**Homo sapiens Lysophosphatidylcholine acyltransferase 2 (LPCAT2) [Q7L5N7] (entries 1 to 286 of 573)**

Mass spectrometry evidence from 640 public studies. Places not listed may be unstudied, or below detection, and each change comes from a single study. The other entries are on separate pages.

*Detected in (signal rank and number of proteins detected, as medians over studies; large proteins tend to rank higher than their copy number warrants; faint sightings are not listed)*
skin mast cells; no. 180 of 2900 (1 study)
adipose tissue mast cells; no. 240 of 3000 (1 study)
MDA-MB-435 cells; no. 240 of 2000 (1 study)
temporal artery; no. 360 of 4200 (1 study)
blood neutrophils; no. 350 of 3800 (9 studies, middle half 310 to 440)
neuroepithelial stem cells; no. 390 of 3200 (1 study)
iPSC-derived microglia; no. 500 of 4800 (4 studies, 470 to 1200)
SKM-1 cells; no. 600 of 6000 (1 study)
low-density neutrophils; no. 550 of 3200 (1 study)
SNU-C5 cells (Homo sapiens with Escherichia coli); no. 1000 of 9100 (1 study)
PLB-985 cells; no. 840 of 5900 (1 study)
AML blasts; no. 840 of 5800 (2 studies, 570 to 1100)
neutrophils; no. 600 of 2900 (5 studies, 260 to 1300)
macrophages; no. 680 of 3600 (2 studies, 330 to 1000)
leukemic stem/progenitor cells; no. 1000 of 7800 (1 study)
monocyte-derived mature dendritic cells (Homo sapiens with Human alphaherpesvirus 2); no. 710 of 3900 (1 study)
mature monocyte-derived dendritic cells (Homo sapiens with human herpesvirus 2); no. 710 of 3800 (1 study)
OCI-AML5 cells; no. 880 of 5900 (1 study)
sputum; no. 540 of 2200 (2 studies, 360 to 720)
K029A cells; no. 930 of 6300 (1 study)
KG-1 cells; no. 920 of 6000 (1 study)
SNU-C5 cells; no. 1100 of 8000 (1 study)
mature monocyte-derived dendritic cells (Homo sapiens with human herpesvirus 1); no. 740 of 3800 (1 study)
peripheral blood AML blasts; no. 900 of 5500 (1 study)
monocyte-derived mature dendritic cells (Homo sapiens with Human alphaherpesvirus 1); no. 760 of 3900 (1 study)
monocyte-derived mature dendritic cells; no. 760 of 3900 (1 study)
hepatic stellate cells; no. 980 of 6400 (1 study)
EA.hy926 cells; no. 1100 of 7900 (2 studies, 1000 to 1100)
N/TERT-1 keratinocytes; no. 1000 of 6900 (1 study)
blood outgrowth endothelial cells; no. 1200 of 8300 (1 study)
HL-60 cells; no. 940 of 5400 (5 studies, 570 to 1700)
mature monocyte-derived dendritic cells; no. 800 of 3800 (1 study)
iPSC-derived macrophages; no. 880 of 4500 (4 studies, 570 to 1500)
valve interstitial cells; no. 1200 of 7600 (1 study)
occipital artery; no. 870 of 4200 (1 study)
Kasumi-1 cells; no. 990 of 5200 (2 studies, 810 to 1200)
organotypic epidermis; no. 1100 of 6700 (1 study)
HaCaT cells (Homo sapiens with Human alphaherpesvirus 1); no. 1000 of 5800 (1 study)
KG-1a cells; no. 1100 of 6000 (1 study)
thyroid gland; no. 880 of 4000 (3 studies, 590 to 1300)
peripheral blood leukocytes; no. 900 of 4100 (1 study)
cardiac endothelial cells; no. 1300 of 8400 (1 study)
OCI-AML2 cells; no. 1100 of 5200 (2 studies, 960 to 1100)
microglia; no. 1200 of 7200 (1 study)
endothelial colony forming cells; no. 1400 of 8300 (1 study)
peripheral blood leukemia cells; no. 1100 of 5600 (3 studies, 1000 to 1300)
monocyte-derived macrophages; no. 950 of 3900 (10 studies, middle half 830 to 1300)
3D bone model; no. 890 of 3300 (1 study)
iPSC-derived endothelial cells; no. 1300 of 6700 (1 study)
ARPE-19 cells; no. 1300 of 6600 (2 studies, 1100 to 1400)
monocytes (Homo sapiens with Zika virus); no. 840 of 2800 (1 study)
NB4 cells; no. 1100 of 4900 (2 studies, 610 to 1600)
ME-1 cells; no. 1200 of 5800 (1 study)
intermediate monocytes; no. 1000 of 4100 (1 study)
glioma stem cells; no. 1400 of 7000 (3 studies, 1200 to 3600)
mobilized peripheral blood CD34+ cells; no. 1500 of 8300 (1 study)
skin tumor; no. 1300 of 6500 (1 study)
monocyte-derived dendritic cells; no. 760 of 2100 (1 study)
WM239A cells; no. 1400 of 7200 (1 study)
RT-112 cells; no. 870 of 2600 (1 study)
Capan-2 cells; no. 1000 of 3700 (2 studies, 670 to 1400)
colorectal cancer organoids; no. 1400 of 6300 (2 studies, 1300 to 1500)
bile duct; no. 1200 of 4600 (1 study)
THP-1 macrophages; no. 1200 of 4900 (7 studies, 930 to 2000)
aortic endothelial cells; no. 1400 of 6100 (2 studies, 1100 to 1600)
EOL-1 cells; no. 1400 of 5900 (1 study)
acute myeloid leukemia cells; no. 1200 of 4300 (1 study)
mesangial cells; no. 1500 of 6800 (1 study)
pleura; no. 1300 of 5500 (1 study)
synovial membrane; no. 1500 of 7000 (1 study)
Hs 578T cells; no. 1400 of 5800 (1 study)
vertebra; no. 1400 of 5700 (1 study)
transplanted colon organoids; no. 1300 of 4700 (1 study)
craniopharyngioma; no. 1100 of 3600 (1 study)
placenta barrier model; no. 1600 of 7000 (1 study)
jejunal enteroids; no. 1500 of 6700 (1 study)
umbilical vein endothelial cells; no. 1400 of 5600 (4 studies, 880 to 2300)
Ishikawa cells; no. 1200 of 3900 (1 study)
enteroids; no. 1500 of 6300 (1 study)
HaCaT cells; no. 1500 of 5800 (5 studies, 970 to 2100)
U1 cells (Homo sapiens with Human immunodeficiency virus 1); no. 1600 of 6400 (1 study)
SW480 cells; no. 1600 of 6900 (7 studies, 330 to 2600)
pancreatic tumor; no. 1700 of 7600 (3 studies, 1700 to 2700)
HUVEC; no. 1500 of 6000 (7 studies, 800 to 1900)
AML cells; no. 1500 of 5800 (4 studies, 780 to 2500)
HFE145 cells; no. 970 of 2400 (1 study)
BT-20 cells; no. 1500 of 6000 (2 studies, 950 to 2100)
astrocytes; no. 1400 of 4800 (2 studies, 1200 to 1600)
lung microvascular endothelial cells; no. 1400 of 4600 (1 study)
LS1034 cells; no. 1800 of 7900 (1 study)
thoracic aorta; no. 1700 of 6800 (1 study)
BE(2)-C cells; no. 1500 of 5400 (2 studies, 1100 to 1900)
HT-29 cells; no. 1800 of 7500 (5 studies, 1100 to 4800)
brain endothelial cells; no. 1900 of 8500 (1 study)
SW1990 cells; no. 1700 of 7000 (1 study)
THP-1 macrophages (Homo sapiens with Vaccinia virus); no. 1800 of 7200 (1 study)
PSN1 cells; no. 2000 of 8900 (1 study)
HPNE cells; no. 1500 of 4900 (1 study)
kidney endothelial cells; no. 1900 of 8500 (1 study)
TEX cells; no. 1700 of 6800 (1 study)
liver metastasis; no. 1800 of 7000 (1 study)
iris; no. 1100 of 2800 (1 study)
MUTZ-3 cells; no. 1400 of 4200 (1 study)
pelvis; no. 1600 of 5400 (1 study)
MDA-MB-468 cells; no. 1700 of 6200 (4 studies, 1300 to 2100)
liver endothelial cells; no. 2000 of 8400 (1 study)
hTERT RPE-1 cells; no. 1800 of 7100 (3 studies, 820 to 2100)
foreskin fibroblasts; no. 1900 of 7200 (1 study)
ovarian tumor; no. 1900 of 7300 (3 studies, 1300 to 3800)
urothelial tumoroids; no. 1400 of 3800 (1 study)
astrocytes (Homo sapiens with Severe acute respiratory syndrome coronavirus 2); no. 1700 of 5600 (1 study)
colon goblet cells; no. 1800 of 6800 (1 study)
astrocytes (Homo sapiens with Human immunodeficiency virus 1 with Severe acute respiratory syndrome coronavirus 2); no. 1700 of 5600 (1 study)
urothelial tumor cells; no. 1400 of 3700 (1 study)
skin-derived mast cells; no. 1400 of 4100 (1 study)
U937 cells; no. 1700 of 5800 (5 studies, 600 to 2100)
fibroblasts (Homo sapiens with Murine respirovirus); no. 2000 of 7300 (1 study)
coronary artery endothelial cells; no. 1300 of 3100 (3 studies, 1200 to 1500)
osteoblasts; no. 1900 of 7100 (1 study)
SK-N-BE(2) cells; no. 1900 of 6800 (2 studies, 1400 to 2400)
melanoma; no. 2000 of 7300 (3 studies, 1400 to 4600)
retinal pigment epithelium; no. 2000 of 7100 (1 study)
fibroblasts; no. 2000 of 7300 (3 studies, 1900 to 2900)
Panc-1 cells; no. 1800 of 6200 (6 studies, 440 to 2700)
lung adenocarcinoma cells; no. 2000 of 7100 (2 studies, 1200 to 2700)
MelJuSo cells; no. 1700 of 5000 (2 studies, 1200 to 2100)
pancreatic stroma; no. 1100 of 2000 (1 study)
urothelial cells; no. 2000 of 7500 (1 study)
brain microvascular endothelial cells; no. 1600 of 4900 (5 studies, 1400 to 2300)
gingival crevicular fluid (Homo sapiens with microbial community); no. 1200 of 2500 (1 study)
skeletal muscle fibers; no. 1300 of 3200 (1 study)
intestinal epithelial cell monolayers; no. 1800 of 5500 (1 study)
head and neck squamous cell carcinoma tumor; no. 2300 of 9200 (1 study)
RPE1 cells; no. 1500 of 3800 (4 studies, 780 to 1500)
THP-1 cells; no. 1600 of 4600 (18 studies, middle half 1200 to 2100)
liver sinusoidal endothelial cells; no. 2000 of 6800 (1 study)
pancreas; no. 1900 of 6200 (3 studies, 1400 to 2300)
glioblastoma stem cells; no. 1300 of 2900 (2 studies, 1100 to 1500)
NUGC-4 cells; no. 1200 of 2300 (1 study)
lung endothelial cells; no. 2200 of 8500 (1 study)
CD34+ bone marrow cells; no. 1600 of 4100 (1 study)
keratinocytes; no. 1600 of 4000 (5 studies, 1300 to 1700)
JSQ-3 cells; no. 1400 of 3300 (1 study)
skull; no. 1800 of 5100 (1 study)
A375 cells; no. 1900 of 6100 (11 studies, middle half 1300 to 2600)
CD8+ T cell clones; no. 1300 of 2800 (1 study)
A431 cells; no. 2200 of 7900 (3 studies, 1700 to 4600)
MOLM-13 cells; no. 1700 of 4800 (4 studies, 1400 to 2300)
intestinal organoid monolayers (Homo sapiens with microbial community); no. 2000 of 6300 (1 study)
urothelial cells (Homo sapiens with BK polyomavirus); no. 2200 of 7500 (1 study)
skin fibroblasts; no. 1900 of 5700 (3 studies, 1500 to 3200)
colon organoids; no. 2200 of 7500 (1 study)
UT-7 cells; no. 1900 of 5900 (1 study)
epidermis; no. 1100 of 1900 (1 study)
MD55A3 cells; no. 2300 of 7700 (1 study)
amnion; no. 1200 of 2100 (1 study)
blood; no. 1500 of 3400 (1 study)
pelvis bone marrow; no. 2000 of 5500 (1 study)
surgical drain fluid; no. 1100 of 1700 (1 study)
LP-1 cells; no. 2400 of 8100 (1 study)
lung; no. 2300 of 7300 (4 studies, 2100 to 3300)
cultured cancer cells; no. 2400 of 8300 (1 study)
SIG-M5 cells; no. 2000 of 5800 (1 study)
SCaBER cells; no. 2000 of 5400 (1 study)
HBLAK cells; no. 1300 of 2400 (1 study)
monocytes; no. 1500 of 2900 (4 studies, 760 to 2000)
BPH1 cells; no. 1100 of 1600 (1 study)
pancreatic islets; no. 1900 of 4700 (1 study)
liver; no. 1900 of 4900 (7 studies, 1300 to 4300)
Caco-2 cells; no. 1900 of 4700 (4 studies, 620 to 5100)
olfactory mucosa; no. 1600 of 3300 (1 study)
SK-MEL-239 cells; no. 1900 of 4700 (1 study)
skin organoid epidermis; no. 2300 of 7100 (1 study)
Panc 10.05 cells; no. 2100 of 5500 (1 study)
SW1463 cells; no. 2600 of 8600 (1 study)
BxPC-3 cells; no. 1600 of 3400 (2 studies)
colon; no. 1900 of 4400 (5 studies, 1300 to 2800)
SH-SY5Y cells; no. 2500 of 7500 (12 studies, middle half 1900 to 2900)
SW480 and SW620 cells; no. 1700 of 3700 (1 study)
olfactory neuroepithelial cells; no. 1500 of 2900 (1 study)
glioblastoma; no. 2600 of 8300 (2 studies, 2300 to 2900)
LS174T cells; no. 2200 of 6000 (1 study)
lymph node; no. 1300 of 2000 (1 study)
bronchial epithelial cells; no. 1900 of 4600 (2 studies, 1900 to 2000)
anterior lens capsule; no. 2100 of 5500 (1 study)
THP-1 cells (Homo sapiens with Mycobacterium marinum); no. 1600 of 3100 (1 study)
vertebra bone marrow; no. 2100 of 5400 (1 study)
colorectal adenoma; no. 2100 of 5200 (2 studies, 1700 to 2500)
SK-MEL-147 cells; no. 2600 of 8000 (1 study)
bone marrow mesenchymal stem cells; no. 2400 of 7100 (1 study)
SF188 cells; no. 1500 of 2800 (1 study)
SK-MEL-2 cells; no. 2400 of 6600 (1 study)
coronary artery smooth muscle cells; no. 1800 of 3600 (2 studies, 1600 to 1900)
CD34+ hematopoietic stem/progenitor cells; no. 2500 of 7000 (1 study)
carotid atherosclerotic plaque; no. 2000 of 4400 (1 study)
thyroid; no. 1400 of 2200 (1 study)
peripheral blood mononuclear cells; no. 2400 of 6300 (3 studies, 2000 to 3300)
limbal epithelial stem cells; no. 1900 of 4100 (1 study)
bronchial epithelial cells (Homo sapiens with Severe acute respiratory syndrome coronavirus 2); no. 2200 of 5400 (1 study)
epithelium overlying fibroblastic foci; no. 1500 of 2500 (1 study)
kidney tubular epithelial cells; no. 3000 of 9200 (1 study)
bronchial epithelial cells (Homo sapiens with Severe acute respiratory syndrome-related coronavirus); no. 2300 of 5400 (1 study)
HPAC cells; no. 2400 of 6100 (1 study)
pancreatic cancer cell lines; no. 1800 of 3500 (1 study)
endothelial cells; no. 2000 of 4300 (1 study)
N/TERT keratinocytes; no. 2100 of 4700 (1 study)
Mono-Mac-6 cells; no. 2400 of 6000 (1 study)
brainstem; no. 2000 of 4000 (1 study)
MV4-11 cells; no. 2500 of 6300 (6 studies, 1400 to 3700)
fibroblasts (Homo sapiens with Human betaherpesvirus 5); no. 2600 of 6900 (1 study)
KGN cells; no. 2000 of 4100 (3 studies, 1600 to 2200)
HT-1080 cells; no. 2900 of 8200 (3 studies, 2700 to 3200)
tumor; no. 2500 of 6200 (1 study)
SET-2 cells; no. 2400 of 5900 (1 study)
HFF-1 cells; no. 2400 of 5400 (3 studies, 2200 to 2500)
HEL92.1.7 cells; no. 2500 of 5800 (1 study)
ML-2 cells; no. 2500 of 5800 (1 study)
dermal microvascular endothelial cells; no. 2600 of 6700 (2 studies, 2100 to 3200)
DLD-1 cells; no. 2600 of 6600 (5 studies, 1300 to 4500)
KBM-7 cells; no. 2800 of 7500 (1 study)
proximal tubular epithelial cells; no. 2600 of 6400 (1 study)
sperm; no. 2300 of 5000 (4 studies, 1400 to 3500)
NCI-H292 cells; no. 2500 of 6000 (1 study)
MCF10A cells; no. 2800 of 7200 (5 studies, 2100 to 3500)
OE19 cells; no. 1900 of 3200 (1 study)
A549 cells (Homo sapiens with Influenza A virus); no. 3100 of 8800 (2 studies, 3000 to 3100)
paraganglioma; no. 1900 of 3500 (1 study)
lung tumor; no. 2500 of 5700 (4 studies, 2200 to 3000)
myoblasts (Homo sapiens with Zika virus); no. 1900 of 3300 (1 study)
1BR3-hTERT cells; no. 2800 of 7400 (1 study)
sonicate fluid; no. 1700 of 2700 (1 study)
HFF-1 cells (Homo sapiens with Human betaherpesvirus 5); no. 2400 of 5100 (1 study)
A549-ACE2 cells (Homo sapiens with Severe acute respiratory syndrome coronavirus 2); no. 2500 of 5700 (2 studies, 1500 to 3500)
iPSC-derived astrocytes (Homo sapiens with JC polyomavirus); no. 2900 of 7600 (1 study)
colorectal tumor; no. 2100 of 4000 (5 studies, 800 to 3200)
synovial fibroblasts; no. 2600 of 6000 (1 study)
meninges; no. 1900 of 3100 (1 study)
jejunal mucosa; no. 2700 of 6400 (1 study)
cardiac fibroblasts; no. 1900 of 3200 (2 studies, 1500 to 2300)
colon mucosa; no. 2200 of 4200 (3 studies, 2100 to 2200)
glioblastoma primary cells; no. 1900 of 3200 (1 study)
honeycomb cyst airway; no. 2000 of 3500 (1 study)
OCI-AML3 cells; no. 2200 of 4300 (3 studies, 2200 to 2700)
CuFi-5 cells; no. 2100 of 3700 (1 study)
U251 cells; no. 2500 of 5400 (1 study)
THP-1 cells (Homo sapiens with Semliki Forest virus); no. 2400 of 4900 (1 study)
myoblasts; no. 2000 of 3400 (1 study)
HEK293T cells (Homo sapiens with Severe acute respiratory syndrome coronavirus 2); no. 2500 of 5200 (1 study)
bladder cancer cell lines; no. 2400 of 4900 (1 study)
HPAF-II cells; no. 2400 of 4900 (1 study)
exocrine pancreas parenchyma; no. 2700 of 5900 (1 study)
bone marrow plasma cells; no. 2700 of 5900 (1 study)
HFF-1 cells (Homo sapiens with Monkeypox virus); no. 1900 of 3000 (1 study)
breast; no. 2800 of 6600 (2 studies, 2600 to 3100)
aortic valve; no. 2200 of 3800 (1 study)
epidermal keratinocytes; no. 2000 of 3400 (2 studies, 1600 to 2500)
testis; no. 2700 of 5700 (1 study)
urinary bladder; no. 2400 of 4600 (1 study)
pancreatic tumor epithelium; no. 2000 of 3200 (1 study)
pericytes; no. 2900 of 6500 (1 study)
HepG2 cells; no. 3100 of 7400 (14 studies, middle half 2300 to 3500)
dermal fibroblasts; no. 2700 of 5800 (6 studies, 1400 to 5500)
SK-MEL-28 cells; no. 3700 of 11000 (1 study)
skin; no. 2400 of 4200 (6 studies, 1700 to 3400)
iPSC-derived retinal pigment epithelium; no. 3200 of 7600 (1 study)
olfactory bulb; no. 2100 of 3300 (1 study)
differentiated neurons; no. 2100 of 3200 (1 study)
rectal cancer; no. 2300 of 4000 (1 study)
breast tumor; no. 3000 of 6700 (1 study)
myotubes; no. 2600 of 4800 (1 study)
cervical squamous cell carcinoma cells; no. 3000 of 6300 (1 study)
CD4+ T cells; no. 3300 of 7700 (1 study)
adrenal gland; no. 3000 of 6300 (3 studies, 2300 to 5200)
Flp-In T-REx 293 cells; no. 3400 of 8300 (1 study)
metastatic pancreatic ductal adenocarcinoma tumor; no. 3200 of 7000 (1 study)
cancer-associated fibroblasts; no. 3000 of 6400 (1 study)
iPSC-derived neural cells; no. 3500 of 8300 (1 study)
HCCLM3 cells; no. 2900 of 5800 (1 study)
pancreatic neuroendocrine neoplasm; no. 3200 of 7000 (1 study)
patient-derived tumoroids; no. 3100 of 6600 (1 study)
SK-N-SH cells (Homo sapiens with West Nile virus); no. 2200 of 3200 (1 study)
HSC-6 cells; no. 2200 of 3200 (1 study)
LS180 cells; no. 4100 of 11000 (1 study)
esophagus; no. 3000 of 5900 (2 studies, 2300 to 3600)
HBEC3-KT cells; no. 2600 of 4600 (1 study)
Calu-3 cells (Homo sapiens with Severe acute respiratory syndrome coronavirus 2); no. 3400 of 7400 (2 studies, 2200 to 4500)